Arabidopsis thaliana PETE (Plastocyanin minor isoform, chloroplastic)

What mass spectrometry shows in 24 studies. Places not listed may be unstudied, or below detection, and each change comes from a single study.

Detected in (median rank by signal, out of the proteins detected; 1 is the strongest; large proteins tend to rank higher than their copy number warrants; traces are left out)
• whole plant; #920 of 7700 (2 studies, 120 to 1700)
• leaf; #680 of 2800 (9 studies, middle half 380 to 970)
• seedling; #1100 of 5400 (9 studies, middle half 1000 to 1800)
• rosette; #1200 of 3200 (2 studies, 560 to 1800)
• leaf epidermis; #1400 of 3700 (1 study)
• leaf epidermis (Arabidopsis thaliana with Fusarium graminearum); #1400 of 3600 (1 study)

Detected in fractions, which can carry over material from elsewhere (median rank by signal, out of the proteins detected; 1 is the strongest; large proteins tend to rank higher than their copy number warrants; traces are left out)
• shoot, thylakoids; #57 of 2600 (1 study)

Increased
• Arabidopsis thaliana Col-0 plants | carbon starvation vs control with carbon | 1.9× (n=4)

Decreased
• leaves of hydroponically grown Arabidopsis thaliana plants carrying dexamethasone-inducible HvCKX2 (DEX:CKX) | cold (5 °C, 7 days) in the dark vs 20 °C at standard light, both with dexamethasone | 2.1×
• Arabidopsis thaliana plants | nitrogen starvation vs control with nitrogen, in atg5 knockout | 2.2× (n=4)